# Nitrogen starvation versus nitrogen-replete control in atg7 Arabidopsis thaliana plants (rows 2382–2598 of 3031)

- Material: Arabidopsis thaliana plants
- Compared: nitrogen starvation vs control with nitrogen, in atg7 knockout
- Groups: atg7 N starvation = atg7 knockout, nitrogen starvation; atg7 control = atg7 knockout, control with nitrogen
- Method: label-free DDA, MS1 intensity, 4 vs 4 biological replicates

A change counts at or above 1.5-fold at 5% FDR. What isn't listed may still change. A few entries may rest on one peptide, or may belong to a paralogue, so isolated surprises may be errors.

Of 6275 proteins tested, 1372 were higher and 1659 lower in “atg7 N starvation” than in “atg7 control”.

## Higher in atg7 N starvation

| gene name | protein id | protein | fold change | consistent replicates |
| --- | --- | --- | --- | --- |
| At1g15790 | AT1G15790 | F7H2.13 protein | 1.6x | 4/4 |
| PPC1 | Q9MAH0 | Phosphoenolpyruvate carboxylase 1 | 1.6x | 4/4 |
| At4g10050 | AT4G10050 | protein phosphatase methylesterase | 1.6x | 4/4 |
| ABCI20 | Q9LZ98 | ABC transporter I family member 20 | 1.6x | 4/4 |
| VLN3 | O81645 | Villin-3 | 1.6x | 4/4 |
| HSP70-8 | Q9SKY8 | Heat shock 70 kDa protein 8 | 1.6x | 4/4 |
| CBR2 | P83291 | NADH-cytochrome b5 reductase-like protein | 1.6x | 4/4 |
| At5g04420 | AT5G04420 | Acyl-CoA-binding domain-containing protein | 1.6x | 4/4 |
| At5g04830 | AT5G04830 | (thale cress) hypothetical protein | 1.6x | 4/4 |
| At5g14540 | AT5G14540 | AT5G14540 protein | 1.6x | 4/4 |
| HOL3 | Q6AWU6 | Probable thiol methyltransferase 2 | 1.6x | 4/4 |
| HAL3A | Q9SWE5 | Phosphopantothenoylcysteine decarboxylase | 1.6x | 4/4 |
| ILR1 | P54968 | IAA-amino acid hydrolase ILR1 | 1.6x | 4/4 |
| CYCLASE2 | Q94JT5 | Cyclase-like protein 2 | 1.6x | 4/4 |
| SEC13A | Q9SRI1 | Protein transport protein SEC13 homolog A | 1.6x | 4/4 |
| BCHC2 | F4IG73 | BEACH domain-containing protein C2 | 1.6x | 4/4 |
| OASC | Q43725 | Cysteine synthase, mitochondrial | 1.6x | 4/4 |
| MUR1 | P93031 | GDP-mannose 4,6 dehydratase 2 | 1.6x | 4/4 |
| PAE5 | Q9SR22 | Pectin acetylesterase 5 | 1.6x | 4/4 |
| At5g42220 | AT5G42220 | AT5g42220/K5J14_2 | 1.6x | 4/4 |
| PP2A4 | P48578 | Serine/threonine-protein phosphatase PP2A-4 catalytic subunit | 1.6x | 4/4 |
| YIP4B | Q93VH1 | Protein YIP4b | 1.6x | 4/4 |
| DDI1 | Q1EBV4 | Protein DNA-DAMAGE INDUCIBLE 1 | 1.6x | 4/4 |
| At1g05205 | AT1G05205 | Hexokinase-1 protein | 1.6x | 4/4 |
| At5g08300 | P68209 | Succinate--CoA ligase [ADP-forming] subunit alpha-1, mitochondrial | 1.6x | 4/4 |
| At4g22000 | AT4G22000 | (thale cress) hypothetical protein | 1.6x | 4/4 |
| XI-K | F4K5J1 | Myosin-17 | 1.6x | 4/4 |
| VLN2 | O81644 | Villin-2 | 1.6x | 4/4 |
| GPP2 | Q8VZP1 | (DL)-glycerol-3-phosphatase 2 | 1.6x | 4/4 |
| At1g42480 | AT1G42480 | TLR4 regulator/MIR-interacting MSAP protein | 1.6x | 4/4 |
| At3g44380 | AT3G44380 | Water stress and hypersensitive response domain-containing protein | 1.6x | 4/4 |
| At1g62600 | Q94BV5 | Flavin-containing monooxygenase FMO GS-OX-like 4 | 1.6x | 4/4 |
| CML14 | Q8VZ50 | Probable calcium-binding protein CML14 | 1.6x | 4/4 |
| At5g25070 | AT5G25070 | Neurofilament light protein | 1.6x | 4/4 |
| At1g64760 | Q6NKW9 | Glucan endo-1,3-beta-glucosidase 8 | 1.6x | 4/4 |
| DRT102 | Q05212 | DNA damage-repair/toleration protein DRT102 | 1.6x | 4/4 |
| SAHH1 | O23255 | Adenosylhomocysteinase 1 | 1.6x | 4/4 |
| At2g26230 | O04420 | Uricase | 1.6x | 4/4 |
| AT5G38530.1 | AT5G38530.1 | tryptophan synthase beta type 2 | 1.6x | 4/4 |
| At5g57700 | AT5G57700 | Sialidase domain-containing protein | 1.6x | 4/4 |
| At1g28000 | AT1G28000 | Pentatricopeptide repeat (PPR) superfamily protein | 1.6x | 4/4 |
| PBD2 | O24633 | Proteasome subunit beta type-2-B | 1.6x | 4/4 |
| BBR | Q9LT17 | E3 ubiquitin ligase BIG BROTHER-related | 1.6x | 4/4 |
| PRR2 | Q9SVP6 | Pinoresinol reductase 2 | 1.6x | 4/4 |
| NAD-ME1 | Q9SIU0 | NAD-dependent malic enzyme 1, mitochondrial | 1.6x | 4/4 |
| UGT73B5 | Q9ZQG4 | UDP-glycosyltransferase 73B5 | 1.6x | 4/4 |
| At2g46900 | AT2G46900 | AT2G46900 protein | 1.6x | 4/4 |
| At3g52920 | AT3G52920 | Uncharacterized protein At3g52920 | 1.6x | 4/4 |
| GAD2 | Q42472 | Glutamate decarboxylase 2 | 1.6x | 4/4 |
| AT5G06260.1 | AT5G06260.1 | oxidation resistance 3 | 1.6x | 4/4 |
| AT4G29260.1 | AT4G29260.1 | Vegetative Storage Protein 3 | 1.6x | 4/4 |
| APA1 | O65390 | Aspartic proteinase A1 | 1.6x | 4/4 |
| At2g21590 | Q9SIK1 | Probable glucose-1-phosphate adenylyltransferase large subunit, chloroplastic | 1.6x | 4/4 |
| SAC6 | Q7X911 | Phosphoinositide phosphatase SAC6 | 1.6x | 4/4 |
| ORP3A | Q9LZM1 | Oxysterol-binding protein-related protein 3A | 1.6x | 3/3 |
| UGT74B1 | O48676 | UDP-glycosyltransferase 74B1 | 1.6x | 4/4 |
| At1g53345 | AT1G53345 | DHHA1 domain protein | 1.6x | 4/4 |
| WPP2 | Q9C500 | WPP domain-containing protein 2 | 1.6x | 4/4 |
| HINT1 | Q8GUN2 | Adenylylsulfatase HINT1 | 1.6x | 4/4 |
| USP | Q9C5I1 | UDP-sugar pyrophosphorylase | 1.6x | 4/4 |
| GRF4 | P46077 | 14-3-3-like protein GF14 phi | 1.6x | 4/4 |
| At1g14170 | AT1G14170 | F7A19.25 protein | 1.6x | 4/4 |
| ENODL15 | Q9SZ51 | Early nodulin-like protein 15 | 1.6x | 4/4 |
| At5g64430 | AT5G64430 | At5g64430 | 1.6x | 4/4 |
| ACA10 | Q9SZR1 | Calcium-transporting ATPase 10, plasma membrane-type | 1.6x | 4/4 |
| PGR3 | Q9SZ52 | Pentatricopeptide repeat-containing protein At4g31850, chloroplastic | 1.6x | 4/4 |
| ASP4 | P46646 | Aspartate aminotransferase, cytoplasmic isozyme 2 | 1.6x | 4/4 |
| PTI12 | O49339 | PTI1-like tyrosine-protein kinase 2 | 1.6x | 4/4 |
| VAMP727 | Q9M376 | Vesicle-associated membrane protein 727 | 1.6x | 4/4 |
| At3g30841 | AT3G30841 | Metalloenzyme domain-containing protein | 1.6x | 4/4 |
| AT5G08580.2 | AT5G08580.2 |  | 1.6x | 4/4 |
| GAMMACA1 | Q9FWR5 | Gamma carbonic anhydrase 1, mitochondrial | 1.6x | 4/4 |
| PBA1 | Q8LD27 | Proteasome subunit beta type-6 | 1.6x | 4/4 |
| At1g07040 | Q9LMJ7 | 2-oxoadipate dioxygenase/decarboxylase, chloroplastic | 1.6x | 4/4 |
| PATL2 | Q56ZI2 | Patellin-2 | 1.6x | 4/4 |
| UREG | O64700 | Urease accessory protein G | 1.6x | 4/4 |
| At3g15610 | AT3G15610 | Serine-threonine kinase receptor-associated protein | 1.6x | 4/4 |
| TPP2 | F4JVN6 | Tripeptidyl-peptidase 2 | 1.6x | 4/4 |
| APXT | Q42593 | L-ascorbate peroxidase T, chloroplastic | 1.6x | 4/4 |
| At1g23190 | O49299 | Probable phosphoglucomutase, cytoplasmic 1 | 1.6x | 4/4 |
| At3g24170 | P48641 | Glutathione reductase, cytosolic | 1.6x | 4/4 |
| ERABP1 | P33487 | Auxin-binding protein 1 | 1.6x | 4/4 |
| TOM20-4 | P82805 | Mitochondrial import receptor subunit TOM20-4 | 1.6x | 4/4 |
| At1g49140 | Q9M9B4 | NADH dehydrogenase [ubiquinone] 1 beta subcomplex subunit 10-A | 1.6x | 4/4 |
| ACX1 | O65202 | Peroxisomal acyl-coenzyme A oxidase 1 | 1.6x | 4/4 |
| SEC23A | Q84WV4 | Protein transport protein SEC23 A | 1.6x | 4/4 |
| ALDH2B4 | Q9SU63 | Aldehyde dehydrogenase family 2 member B4, mitochondrial | 1.6x | 4/4 |
| At3g51130 | Q9SD33 | PHAF1 protein At3g51130 | 1.6x | 4/4 |
| PUX4 | Q8RWU7 | Plant UBX domain-containing protein 4 | 1.6x | 4/4 |
| SPS2 | Q9FY54 | Probable sucrose-phosphate synthase 2 | 1.6x | 4/4 |
| At4g16260 | Q8VZJ2 | Probable glucan endo-1,3-beta-glucosidase At4g16260 | 1.6x | 4/4 |
| RABA2D | Q9FIF9 | Ras-related protein RABA2d | 1.6x | 4/4 |
| SOX | Q9S850 | Sulfite oxidase | 1.6x | 4/4 |
| AP4M | Q9SB50 | AP-4 complex subunit mu | 1.6x | 4/4 |
| OBAP1A | Q9ZVY7 | Oil body-associated protein 1A | 1.6x | 4/4 |
| At1g30470 | AT1G30470 | SIT4 phosphatase-associated family protein | 1.6x | 4/4 |
| RPT2B | Q9SL67 | 26S proteasome regulatory subunit 4 homolog B | 1.6x | 4/4 |
| SDH7A | Q9C5E8 | Succinate dehydrogenase subunit 7A, mitochondrial | 1.6x | 4/4 |
| AKR4C11 | Q9M338 | Aldo-keto reductase family 4 member C11 | 1.6x | 4/4 |
| RHIP1 | Q84K90 | RGS1-HXK1-interacting protein 1 | 1.6x | 4/4 |
| RGLG4 | Q9SAL0 | E3 ubiquitin-protein ligase RGLG4 | 1.6x | 4/4 |
| AIG2C | Q9MBH1 | Protein AIG2 C | 1.6x | 4/4 |
| At1g50380 | AT1G50380 | Prolyl endopeptidase | 1.6x | 4/4 |
| PDIL1-5 | A3KPF5 | Protein disulfide isomerase-like 1-5 | 1.6x | 4/4 |
| At4g13360 | Q9T0K7 | 3-hydroxyisobutyryl-CoA hydrolase-like protein 3, mitochondrial | 1.6x | 4/4 |
| PDIL1-1 | Q9XI01 | Protein disulfide isomerase-like 1-1 | 1.6x | 4/4 |
| At2g30930 | AT2G30930 | Expressed protein | 1.6x | 4/4 |
| BPA1 | Q9LFD5 | Binding partner of ACD11 1 | 1.6x | 4/4 |
| At3g19990 | AT3G19990 | Uncharacterized protein At3g19990 | 1.6x | 4/4 |

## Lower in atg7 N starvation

| gene | protein id | protein | fold change | consistent replicates |
| --- | --- | --- | --- | --- |
| HMGB2 | O49596 | High mobility group B protein 2 | 2x | 4/4 |
| PDIL2-3 | O48773 | Protein disulfide-isomerase 2-3 | 2x | 4/4 |
| LHCA3 | Q9SY97 | Photosystem I chlorophyll a/b-binding protein 3-1, chloroplastic | 2x | 4/4 |
| At1g58270 | AT1G58270 | Expressed protein | 2x | 4/4 |
| RH8 | Q8RXK6 | DEAD-box ATP-dependent RNA helicase 8 | 2x | 4/4 |
| FLR1 | Q9LH52 | Leucine-rich repeat protein FLOR 1 | 2x | 4/4 |
| At4g10480 | Q9SZY1 | Nascent polypeptide-associated complex subunit alpha-like protein 4 | 2x | 4/4 |
| MOS4 | Q949S9 | Pre-mRNA-splicing factor SPF27 homolog | 2x | 4/4 |
| TIP1-1 | P25818 | Aquaporin TIP1-1 | 2x | 4/4 |
| RFC4 | Q93ZX1 | Replication factor C subunit 4 | 2x | 4/4 |
| PSBO1 | P23321 | Oxygen-evolving enhancer protein 1-1, chloroplastic | 2x | 4/4 |
| RPL7D | Q9LHP1 | Large ribosomal subunit protein uL30w | 2x | 4/4 |
| At5g11900 | AT5G11900 | Translation machinery-associated protein 22 | 2x | 4/4 |
| VHA-a2 | Q9SJT7 | V-type proton ATPase subunit a2 | 2x | 4/4 |
| At4g28410 | AT4G28410 | Root System Architecture 1 | 2x | 4/4 |
| At5g55610 | AT5G55610 | Isopentenyl-diphosphate delta-isomerase | 2x | 4/4 |
| ALDH3F1 | Q70E96 | Aldehyde dehydrogenase family 3 member F1 | 2x | 4/4 |
| EMB86 | Q9FFC7 | Alanine--tRNA ligase, chloroplastic/mitochondrial | 1.9x | 4/4 |
| VTE3 | Q9LY74 | 2-methyl-6-phytyl-1,4-hydroquinone methyltransferase, chloroplastic | 1.9x | 4/4 |
| At5g27390 | AT5G27390 | PsbP C-terminal domain-containing protein | 1.9x | 4/4 |
| DET2 | Q38944 | Steroid 5-alpha-reductase DET2 | 1.9x | 3/3 |
| PRXQ | Q9LU86 | Peroxiredoxin Q, chloroplastic | 1.9x | 4/4 |
| psbD | P56761 | Photosystem II D2 protein | 1.9x | 4/4 |
| TIF3A1 | Q9LD55 | Eukaryotic translation initiation factor 3 subunit A | 1.9x | 4/4 |
| PABN2 | Q9FJN9 | Polyadenylate-binding protein 2 | 1.9x | 4/4 |
| IBR3 | Q8RWZ3 | Probable acyl-CoA dehydrogenase IBR3 | 1.9x | 4/4 |
| PI4KA1 | Q9SXA1 | Phosphatidylinositol 4-kinase alpha 1 | 1.9x | 4/4 |
| AIM1 | Q9ZPI6 | Peroxisomal fatty acid beta-oxidation multifunctional protein AIM1 | 1.9x | 4/4 |
| At5g24165 | AT5G24165 | (thale cress) hypothetical protein | 1.9x | 4/4 |
| RTNLB3 | Q9SH59 | Reticulon-like protein B3 | 1.9x | 4/4 |
| KCR1 | Q8L9C4 | Very-long-chain 3-oxoacyl-CoA reductase 1 | 1.9x | 4/4 |
| RBP47B | Q0WW84 | Polyadenylate-binding protein RBP47B | 1.9x | 4/4 |
| At2g35820 | AT2G35820 | Uncharacterized protein At2g35820 | 1.9x | 4/4 |
| ISPF | Q9CAK8 | 2-C-methyl-D-erythritol 2,4-cyclodiphosphate synthase, chloroplastic | 1.9x | 4/4 |
| NFS2 | Q93WX6 | Cysteine desulfurase 1, chloroplastic | 1.9x | 4/4 |
| MSR4 | P54150 | Peptide methionine sulfoxide reductase A4, chloroplastic | 1.9x | 4/4 |
| At3g20100 | AT3G20100 | cytochrome P450, family 705, subfamily A, polypeptide 19 | 1.9x | 4/4 |
| AT3G56430.1 | AT3G56430.1 | AtTim21-like 2 | 1.9x | 4/4 |
| SPPA | Q9C9C0 | Serine protease SPPA, chloroplastic | 1.9x | 4/4 |
| CID6 | Q6NQH9 | Polyadenylate-binding protein-interacting protein 6 | 1.9x | 4/4 |
| STIC2 | O82230 | Nucleoid-associated protein At2g24020, chloroplastic | 1.9x | 4/4 |
| RPI3 | Q9S726 | Probable ribose-5-phosphate isomerase 3, chloroplastic | 1.9x | 4/4 |
| RNR2A | P50651 | Ribonucleoside-diphosphate reductase small chain A | 1.9x | 4/4 |
| At4g33400 | AT4G33400 | DEFECTIVE EMBRYO AND MERISTEMS 1 | 1.9x | 4/4 |
| AGAL2 | Q8RX86 | Alpha-galactosidase 2 | 1.9x | 4/4 |
| KIWI | O65154 | RNA polymerase II transcriptional coactivator KIWI | 1.9x | 4/4 |
| RPL7B | P60040 | Large ribosomal subunit protein uL30y | 1.9x | 4/4 |
| LACS2 | Q9XIA9 | Long chain acyl-CoA synthetase 2 | 1.9x | 4/4 |
| At1g07360 | Q9LNV5 | Zinc finger CCCH domain-containing protein 4 | 1.9x | 4/4 |
| RPN2 | Q93Z16 | Dolichyl-diphosphooligosaccharide--protein glycosyltransferase subunit 2 | 1.9x | 4/4 |
| ATHX | Q8LD49 | Thioredoxin X, chloroplastic | 1.9x | 4/4 |
| RPL28C | Q9M0E2 | Large ribosomal subunit protein eL28y | 1.9x | 4/4 |
| SDP6 | Q9SS48 | Glycerol-3-phosphate dehydrogenase SDP6, mitochondrial | 1.9x | 4/4 |
| RPS4B | P49204 | Small ribosomal subunit protein eS4y | 1.9x | 4/4 |
| RBP45B | Q9SAB3 | Polyadenylate-binding protein RBP45B | 1.9x | 4/4 |
| At5g12410 | AT5G12410 | THUMP domain-containing protein | 1.9x | 4/4 |
| TPS1 | Q9SYM4 | Alpha,alpha-trehalose-phosphate synthase [UDP-forming] 1 | 1.9x | 4/4 |
| LTP1 | Q42589 | Non-specific lipid-transfer protein 1 | 1.9x | 4/4 |
| At5g63280 | AT5G63280 | (thale cress) hypothetical protein | 1.9x | 3/3 |
| LQY1 | Q8GSJ6 | Protein disulfide-isomerase LQY1, chloroplastic | 1.9x | 4/4 |
| At5g51840 | AT5G51840 | RAB6-interacting golgin | 1.9x | 3/3 |
| CKA1 | Q08467 | Casein kinase II subunit alpha-1 | 1.9x | 4/4 |
| PSRP6 | Q9FKP0 | Large ribosomal subunit protein cL38 | 1.9x | 4/4 |
| AT1G36390.2 | AT1G36390.2 | Chloroplast GrpE 2 | 1.9x | 4/4 |
| At1g29470 | Q6NPR7 | Probable methyltransferase PMT24 | 1.9x | 4/4 |
| CBSX1 | O23193 | CBS domain-containing protein CBSX1, chloroplastic | 1.9x | 4/4 |
| ARPC2A | Q8LGI3 | Actin-related protein 2/3 complex subunit 2A | 1.9x | 4/4 |
| PER33 | P24101 | Peroxidase 33 | 1.9x | 4/4 |
| NDB1 | Q1JPL4 | External alternative NAD(P)H-ubiquinone oxidoreductase B1, mitochondrial | 1.9x | 4/4 |
| LIP1 | Q9ZWT1 | Lipoyl synthase, mitochondrial | 1.9x | 4/4 |
| COG0212 | Q9SRE0 | 5-formyltetrahydrofolate cyclo-ligase-like protein COG0212 | 1.9x | 4/4 |
| DIT2-1 | Q9FMF7 | Dicarboxylate transporter 2.1, chloroplastic | 1.9x | 4/4 |
| ABCF1 | Q9FJH6 | ABC transporter F family member 1 | 1.9x | 4/4 |
| OPT3 | O23482 | Oligopeptide transporter 3 | 1.9x | 2/2 |
| WHY3 | Q66GR6 | Single-stranded DNA-binding protein WHY3, chloroplastic | 1.9x | 4/4 |
| CSU1 | Q9SY88 | E3 ubiquitin-protein ligase CSU1 | 1.9x | 4/4 |
| At2g21160 | P45434 | Translocon-associated protein subunit alpha | 1.9x | 4/4 |
| At4g33500 | Q93V88 | Probable protein phosphatase 2C 62 | 1.9x | 4/4 |
| PED1 | Q56WD9 | 3-ketoacyl-CoA thiolase 2, peroxisomal | 1.9x | 4/4 |
| AT5G17170.1 | AT5G17170.1 | enhancer of sos3-1 | 1.9x | 4/4 |
| CRWN3 | Q9CA42 | Protein CROWDED NUCLEI 3 | 1.9x | 4/4 |
| At4g18905 | AT4G18905 | Transducin/WD40 repeat-like superfamily protein | 1.9x | 4/4 |
| RPL18C | Q940B0 | Large ribosomal subunit protein eL18x | 1.9x | 4/4 |
| At5g10070 | AT5G10070 | 18S rRNA aminocarboxypropyltransferase | 1.9x | 4/4 |
| ADF6 | Q9ZSK2 | Actin-depolymerizing factor 6 | 1.9x | 4/4 |
| SRP14 | O04421 | Signal recognition particle 14 kDa protein | 1.9x | 4/4 |
| OVA6 | Q9FYR6 | Proline--tRNA ligase, chloroplastic/mitochondrial | 1.9x | 4/4 |
| CML20 | O82659 | Probable calcium-binding protein CML20 | 1.9x | 4/4 |
| At2g40290 | Q9SIZ2 | Eukaryotic translation initiation factor 2 subunit alpha homolog | 1.9x | 4/4 |
| DAP | Q93ZN9 | LL-diaminopimelate aminotransferase, chloroplastic | 1.9x | 4/4 |
| RABF2A | P31582 | Ras-related protein RABF2a | 1.9x | 3/3 |
| UPF2 | F4IUX6 | Regulator of nonsense transcripts UPF2 | 1.9x | 4/4 |
| BRN1 | Q8LFS6 | RNA-binding protein BRN1 | 1.8x | 4/4 |
| At4g01870 | AT4G01870 | TolB protein-like protein | 1.8x | 4/4 |
| RPL36A | O80929 | Large ribosomal subunit protein eL36z | 1.8x | 4/4 |
| AT3G12670.1 | AT3G12670.1 | CTP synthase 2, embryo defective 2742 | 1.8x | 4/4 |
| PHS1 | Q9LIB2 | Alpha-glucan phosphorylase 1 | 1.8x | 4/4 |
| PDIL5-2 | Q94F09 | Protein disulfide-isomerase 5-2 | 1.8x | 4/4 |
| SDC | Q9MA74 | Serine decarboxylase | 1.8x | 4/4 |
| AAC3 | O49447 | ADP,ATP carrier protein 3, mitochondrial | 1.8x | 4/4 |
| MPT3 | Q9FMU6 | Mitochondrial phosphate carrier protein 3, mitochondrial | 1.8x | 4/4 |
| BCA2 | P42737 | Beta carbonic anhydrase 2, chloroplastic | 1.8x | 4/4 |
| SWA2 | F4IDC2 | Protein SLOW WALKER 2 | 1.8x | 4/4 |
| At2g20930 | AT2G20930 | AT2G20930 protein | 1.8x | 4/4 |
| CXXS1 | Q8LDI5 | Thioredoxin-like protein CXXS1 | 1.8x | 4/4 |
| GSL-OH | Q9SKK4 | Probable 2-oxoacid dependent dioxygenase | 1.8x | 4/4 |
| NDX | F4JI44 | Nodulin homeobox | 1.8x | 4/4 |
| psbC | P56778 | Photosystem II CP43 reaction center protein | 1.8x | 4/4 |